== Ubiquinol-cytochrome c reductase complex assembly factor 1 (UQCC1) in Homo sapiens (entries 1 to 229 of 458) ==

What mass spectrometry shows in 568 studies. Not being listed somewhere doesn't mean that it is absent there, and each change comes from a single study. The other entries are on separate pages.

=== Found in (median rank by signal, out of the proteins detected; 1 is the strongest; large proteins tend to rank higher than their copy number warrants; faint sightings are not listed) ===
- HepaRG cells; rank 290 of 2400 (1 study)
- OVSAHO cells; rank 840 of 5000 (1 study)
- articular chondrocytes; rank 1500 of 7200 (1 study)
- KURAMOCHI cells; rank 1400 of 5100 (1 study)
- MFM223 and MDA-MB-231 cells; rank 1800 of 6900 (1 study)
- KM12C cells; rank 1800 of 6800 (1 study)
- NCI-H660 cells; rank 2100 of 9500 (1 study)
- left ventricle; rank 1700 of 6200 (3 studies, 910 to 2600)
- JHOC-5 cells; rank 1800 of 6900 (2 studies, 1600 to 2000)
- cultured adipocytes; rank 1700 of 6000 (1 study)
- BE(2)-C cells; rank 1900 of 7400 (1 study)
- glioma stem cells; rank 1900 of 7000 (3 studies, 1900 to 4000)
- HEK293 Flp-In cells; rank 2100 of 8400 (1 study)
- patient-derived tumoroids; rank 1900 of 6600 (1 study)
- N/TERT-1 keratinocytes; rank 2000 of 6900 (1 study)
- MEG-01 cells; rank 2100 of 7300 (2 studies, 1200 to 2900)
- differentiated neural progenitor cells; rank 1900 of 5900 (1 study)
- Merkel cell carcinoma xenograft tumor (Homo sapiens with Mus musculus); rank 2500 of 11000 (1 study)
- KM12SM cells; rank 2100 of 6700 (1 study)
- CD4+ CAR-T cells; rank 1800 of 5100 (1 study)
- iPSC-derived microglia; rank 2100 of 6500 (3 studies, 570 to 3400)
- skin fibroblasts; rank 1800 of 4500 (2 studies, 500 to 3100)
- KM12 cells; rank 2200 of 6700 (1 study)
- right atrial appendage; rank 1700 of 3900 (1 study)
- proximal tubular epithelial cells; rank 2100 of 6400 (1 study)
- skeletal muscle; rank 1700 of 4200 (5 studies, 1500 to 3100)
- BT-474 cells; rank 2100 of 5800 (4 studies, 1800 to 2300)
- heart; rank 1500 of 3100 (4 studies, 1200 to 2100)
- pluripotent stem cells; rank 2100 of 5600 (1 study)
- SK-BR-3 cells; rank 1900 of 4400 (2 studies, 1600 to 2100)
- NCI-H2030 cells; rank 2100 of 5600 (2 studies, 1600 to 2700)
- left ventricle myocardium; rank 1500 of 2700 (2 studies, 1400 to 1500)
- dermal microvascular endothelial cells; rank 2300 of 6500 (1 study)
- H441 cells; rank 2500 of 7600 (3 studies, 2000 to 4700)
- RKO cells; rank 2500 of 7300 (3 studies, 2400 to 4100)
- H1299 cells; rank 2500 of 7500 (2 studies, 2400 to 2700)
- PSN1 cells; rank 2800 of 8900 (1 study)
- brain; rank 2100 of 5100 (2 studies, 2000 to 2300)
- BT-549 cells; rank 2500 of 7000 (3 studies, 2500 to 3600)
- interventricular septum; rank 2200 of 5400 (1 study)
- T-REx-293 cells; rank 2500 of 7100 (2 studies, 2400 to 2700)
- temporal lobe; rank 1900 of 3800 (1 study)
- adrenal gland; rank 2400 of 6300 (3 studies, 2300 to 4500)
- occipital artery; rank 2000 of 4200 (1 study)
- colorectal cancer organoids; rank 2500 of 6300 (2 studies, 1600 to 3300)
- prostate cancer organoids; rank 2600 of 7100 (1 study)
- A2780 cells; rank 2700 of 7300 (3 studies, 160 to 5000)
- HepG2 cells; rank 2600 of 6700 (17 studies, middle half 2300 to 2700)
- VCaP cells; rank 2500 of 6300 (2 studies)
- HMy2.C1R cells; rank 2800 of 7700 (1 study)
- iPSC-derived neurons; rank 2700 of 7500 (4 studies, 2600 to 3900)
- BLM cells; rank 2800 of 7700 (1 study)
- CuFi-5 cells; rank 1900 of 3700 (1 study)
- EA.hy926 cells; rank 2800 of 7900 (2 studies, 2000 to 3700)
- HBLAK cells; rank 1600 of 2400 (1 study)
- myocardium; rank 1700 of 2800 (1 study)
- NIH:OVCAR-3 cells; rank 2300 of 4900 (1 study)
- thyroid; rank 1500 of 2200 (1 study)
- MV4-11 cells; rank 2700 of 6700 (5 studies, 1800 to 3600)
- right ventricle myocardium; rank 1700 of 2600 (1 study)
- SW1990 cells; rank 2800 of 7000 (1 study)
- jejunal enteroids; rank 2700 of 6700 (1 study)
- Hs 766T cells; rank 1700 of 2700 (1 study)
- HT-29 cells; rank 3000 of 8300 (4 studies, 1700 to 4600)
- astrocytes; rank 2300 of 4800 (2 studies, 1700 to 2900)
- cardiac microtissue; rank 1900 of 3300 (1 study)
- glioblastoma stem cells; rank 1800 of 2900 (2 studies, 1400 to 2200)
- HEK293 cells; rank 2800 of 7000 (32 studies, middle half 2100 to 3300)
- CD4+ T cells; rank 3000 of 7700 (2 studies, 1900 to 4000)
- MDA-MB-231 cells; rank 2500 of 5600 (15 studies, middle half 2300 to 3000)
- heart left ventricle; rank 2800 of 6800 (2 studies, 1800 to 3800)
- SW1463 cells; rank 3100 of 8600 (1 study)
- Ewing sarcoma xenograft tumors (Homo sapiens with Mus musculus); rank 2500 of 5600 (1 study)
- QH cells; rank 2000 of 3500 (1 study)
- hESC-derived organoids; rank 2900 of 7200 (1 study)
- THP-1 cells; rank 2700 of 6100 (6 studies, 2300 to 3900)
- iPSC-derived endothelial cells; rank 2800 of 6700 (1 study)
- HepAD38 cells; rank 2300 of 4400 (1 study)
- ES-2 cells; rank 2400 of 4800 (1 study)
- jejunal mucosa; rank 2800 of 6400 (1 study)
- MOLT-4 cells; rank 2700 of 6100 (1 study)
- prostate cancer cells; rank 3200 of 8400 (2 studies, 2000 to 4300)
- jejunal enterocytes; rank 2700 of 6200 (1 study)
- hepatocyte-like cells; rank 2000 of 3300 (1 study)
- cerebellum; rank 2000 of 3300 (2 studies, 1800 to 2200)
- KM12L4a cells; rank 2600 of 5600 (1 study)
- colorectal tumor; rank 2700 of 6100 (3 studies, 1800 to 4500)
- MCF10A cells; rank 2900 of 6800 (6 studies, 2200 to 5100)
- parietal cortex; rank 2100 of 3700 (1 study)
- KYSE-270 cells; rank 3200 of 8300 (1 study)
- adipocytes; rank 2200 of 3700 (2 studies, 1600 to 2700)
- mesenchymal stem cells; rank 1800 of 2700 (1 study)
- SK-MEL-2 cells; rank 2900 of 6600 (1 study)
- RCC4 cells; rank 2800 of 6300 (1 study)
- HPAF-II cells; rank 2100 of 3400 (2 studies, 1200 to 2900)
- HEL92.1.7 cells; rank 2700 of 5800 (1 study)
- AC16 cells; rank 2900 of 6500 (2 studies, 2200 to 3500)
- temporal cortex; rank 2500 of 4800 (2 studies, 2000 to 3000)
- MOLM-13 cells; rank 3100 of 7600 (2 studies, 2900 to 3400)
- pericytes; rank 2900 of 6500 (1 study)
- SK-N-BE(2) cells; rank 2900 of 6600 (2 studies, 2800 to 3000)
- MCF-7 cells; rank 3000 of 6900 (15 studies, middle half 2700 to 3900)
- low-grade serous ovarian carcinoma cell lines; rank 2700 of 5500 (1 study)
- prostate tumor orthograft (Homo sapiens with Mus musculus); rank 2000 of 3000 (1 study)
- Calu-3 cells; rank 3200 of 7400 (2 studies, 3100 to 3200)
- IGROV1 cells; rank 2600 of 5200 (1 study)
- iPSC-derived cardiac cells; rank 3100 of 6800 (1 study)
- AsPC-1 cells; rank 3000 of 6700 (1 study)
- PC-3 cells; rank 3100 of 6900 (7 studies, 2300 to 4700)
- BT-20 cells; rank 3300 of 8100 (1 study)
- HCT-15 cells; rank 2700 of 5400 (1 study)
- colon cancer cells; rank 2900 of 6100 (1 study)
- Huh1 cells; rank 2900 of 5900 (2 studies, 2400 to 3300)
- urothelial tumoroids; rank 2300 of 3800 (1 study)
- LS174T cells; rank 2900 of 6000 (1 study)
- SW620 cells; rank 3100 of 6800 (3 studies, 2100 to 4300)
- BT40 cells; rank 2600 of 4600 (1 study)
- 143B cells; rank 2500 of 4500 (1 study)
- Purkinje cells; rank 2200 of 3400 (1 study)
- diffuse intrinsic pontine glioma cells; rank 2200 of 3300 (1 study)
- bladder cancer cell lines; rank 2600 of 4900 (1 study)
- Calu-3 cells (Homo sapiens with Severe acute respiratory syndrome coronavirus 2); rank 3300 of 7400 (4 studies, 2300 to 3600)
- HMC3 cells; rank 3400 of 8100 (2 studies, 2200 to 4700)
- 22Rv1 cells; rank 2800 of 5600 (6 studies, 2300 to 3400)
- HL-60 cells; rank 2900 of 5800 (2 studies, 2600 to 3100)
- soleus muscle; rank 2600 of 4700 (2 studies, 1500 to 3700)
- T47D cells; rank 2900 of 5700 (4 studies, 2800 to 3300)
- iPSC-derived dopaminergic neurons; rank 3600 of 8800 (1 study)
- MEL202 R625G-DEG cells; rank 3400 of 7900 (1 study)
- iPSC-derived astrocytes; rank 3200 of 6800 (3 studies, 2000 to 4900)
- fibroblasts; rank 3000 of 6000 (4 studies, 2100 to 5100)
- AML cells; rank 3000 of 6000 (3 studies, 2100 to 3100)
- MDA-MB-231-LM2 cells; rank 2900 of 5600 (1 study)
- astrocytes (Homo sapiens with Human immunodeficiency virus 1 with Severe acute respiratory syndrome coronavirus 2); rank 2900 of 5600 (1 study)
- hepatic progenitor cells; rank 2300 of 3400 (1 study)
- SK-OV-3 cells; rank 2700 of 4900 (2 studies, 2100 to 3300)
- HEK293T cells; rank 3200 of 6700 (24 studies, middle half 2200 to 3700)
- cerebral organoids; rank 3000 of 5800 (2 studies, 2900 to 3000)
- N/TERT keratinocytes; rank 2700 of 4700 (1 study)
- cerebral cortex; rank 2900 of 5500 (2 studies, 2500 to 3300)
- RERF-LC-KJ cells; rank 2200 of 3300 (1 study)
- substantia nigra; rank 2800 of 5000 (2 studies, 2600 to 2900)
- Flp-In 293 cells; rank 3400 of 7700 (1 study)
- OE33 cells; rank 2700 of 4600 (2 studies, 2000 to 3300)
- OVCAR-3 cells; rank 3700 of 8700 (2 studies, 3600 to 3800)
- THP-1 macrophages; rank 2900 of 5500 (5 studies, 2100 to 3800)
- mobilized peripheral blood CD34+ cells; rank 3600 of 8300 (1 study)
- A431 cells; rank 3500 of 7900 (3 studies, 2900 to 4000)
- urothelial tumor cells; rank 2400 of 3700 (1 study)
- Huh7 cells (Homo sapiens with Severe acute respiratory syndrome coronavirus 2); rank 3500 of 7600 (1 study)
- TT cells; rank 3600 of 8100 (1 study)
- liver; rank 3000 of 5600 (9 studies, middle half 2800 to 3600)
- keratinocytes; rank 2600 of 4200 (1 study)
- white matter; rank 3300 of 6900 (1 study)
- 1BR3-hTERT cells; rank 3400 of 7400 (1 study)
- U-87 MG cells; rank 3600 of 7900 (2 studies, 3400 to 3700)
- kidney; rank 3000 of 5400 (2 studies, 2800 to 3100)
- K562 cells; rank 3300 of 6900 (14 studies, middle half 2900 to 3900)
- NBL-S cells; rank 2500 of 3900 (1 study)
- THP-1 macrophages (Homo sapiens with Vaccinia virus); rank 3400 of 7200 (1 study)
- ME-1 cells; rank 3100 of 5800 (1 study)
- trophectoderm-like cells; rank 3800 of 8600 (1 study)
- Caco-2 cells; rank 3100 of 5800 (2 studies, 2300 to 3900)
- HFF-1 cells; rank 3300 of 6500 (2 studies, 1900 to 4600)
- cardiac organoids; rank 3000 of 5200 (2 studies, 2500 to 3400)
- CaOV3 cells; rank 2900 of 5000 (1 study)
- U2OS cells; rank 3500 of 7500 (8 studies, middle half 2900 to 4400)
- induced neurons; rank 3800 of 8700 (2 studies, 2000 to 5700)
- valve interstitial cells; rank 3600 of 7600 (1 study)
- astrocytes (Homo sapiens with Severe acute respiratory syndrome coronavirus 2); rank 3100 of 5600 (1 study)
- WaGa cells (Homo sapiens with Merkel cell polyomavirus); rank 2700 of 4200 (1 study)
- brainstem; rank 2600 of 4000 (1 study)
- HUVEC-CS cells; rank 3200 of 5900 (1 study)
- pericytes (Homo sapiens with Human immunodeficiency virus 1 with Severe acute respiratory syndrome coronavirus 2); rank 3300 of 6500 (1 study)
- AGS cells; rank 3000 of 5300 (3 studies, 3000 to 4700)
- bile duct; rank 2800 of 4600 (1 study)
- cancer-associated fibroblasts; rank 3400 of 6700 (2 studies, 2700 to 4100)
- hippocampus; rank 3000 of 5300 (1 study)
- SW480 cells; rank 3500 of 6900 (7 studies, 2200 to 4400)
- Huh7 cells; rank 3600 of 7500 (8 studies, middle half 3200 to 4200)
- 293T cells (Homo sapiens with Severe acute respiratory syndrome coronavirus 2); rank 3600 of 7600 (1 study)
- HAP1 cells; rank 3500 of 7100 (7 studies, 2900 to 4500)
- 293T cells; rank 3600 of 7600 (1 study)
- granulosa cells; rank 2800 of 4600 (1 study)
- lymphoma cell lines; rank 4000 of 9100 (1 study)
- macrophages; rank 2600 of 3900 (1 study)
- temporal artery; rank 2700 of 4200 (1 study)
- DLD-1 cells; rank 3700 of 7800 (4 studies, 3000 to 4300)
- peripheral blood leukocytes; rank 2700 of 4100 (1 study)
- PEO1 cells; rank 3400 of 6300 (1 study)
- Flp-In T-REx 293 cells; rank 3900 of 8300 (1 study)
- PNT1A cells; rank 3100 of 5300 (1 study)
- HaCaT cells; rank 3900 of 8400 (3 studies, 3600 to 4700)
- prefrontal cortex; rank 4000 of 8500 (1 study)
- pericytes (Homo sapiens with Severe acute respiratory syndrome coronavirus 2); rank 3500 of 6500 (1 study)
- EBC-1 cells; rank 3600 of 7100 (1 study)
- EOL-1 cells; rank 3300 of 5900 (1 study)
- iPSC-derived midbrain dopaminergic neurons; rank 3600 of 6800 (2 studies, 3400 to 3700)
- iPSC-derived macrophages; rank 3500 of 6400 (2 studies, 2200 to 4800)
- leukemic stem/progenitor cells; rank 3900 of 7800 (1 study)
- GAMG cells; rank 3600 of 7000 (2 studies, 3500 to 3800)
- embryonic stem cells; rank 3700 of 7200 (5 studies, 3200 to 5400)
- liver metastasis; rank 3700 of 7000 (1 study)
- SU.86.86 cells; rank 3900 of 7900 (1 study)
- peripheral blood leukemia cells; rank 3300 of 5600 (3 studies, 3300 to 3800)
- synovial membrane; rank 3700 of 7000 (1 study)
- MCF7 and T47D cells; rank 3800 of 7400 (1 study)
- Jurkat cells; rank 3700 of 7000 (8 studies, middle half 3400 to 3800)
- intracellular in epithelial cells (Pseudomonas aeruginosa with Homo sapiens); rank 2900 of 4200 (1 study)
- A375R cells; rank 3300 of 5600 (1 study)
- SaOS-2 cells; rank 3700 of 7000 (1 study)
- hepatocytes; rank 3200 of 5200 (2 studies)
- nasal epithelium ALI culture; rank 2900 of 4300 (1 study)
- dentate gyrus; rank 3100 of 4900 (1 study)
- breast; rank 3100 of 5000 (2 studies, 1400 to 4900)
- cortical organoids; rank 3100 of 4800 (1 study)
- NB1 cells; rank 4100 of 8300 (2 studies, 3900 to 4300)
- TEX cells; rank 3700 of 6800 (1 study)
- limbal epithelial stem cells; rank 2900 of 4100 (1 study)
- LGG275 astrocytoma cells; rank 3200 of 5300 (1 study)
- Huh7 cells (Homo sapiens with MERS coronavirus); rank 3700 of 6900 (1 study)
- mammary xenograft tumor (Homo sapiens with Mus musculus); rank 4000 of 8100 (1 study)
- SK-MEL-147 cells; rank 4000 of 8000 (1 study)
- NALM-6 cells; rank 4000 of 8100 (1 study)
- Caco-2 cells (Homo sapiens with Severe acute respiratory syndrome coronavirus 2); rank 3800 of 7400 (1 study)
- pancreatic islets; rank 3700 of 6900 (1 study)
- anterior lens capsule; rank 3300 of 5500 (1 study)
- nasal epithelium ALI culture (Homo sapiens with Severe acute respiratory syndrome coronavirus 2); rank 2900 of 4300 (1 study)
- A549-hACE2 cells; rank 3700 of 6700 (1 study)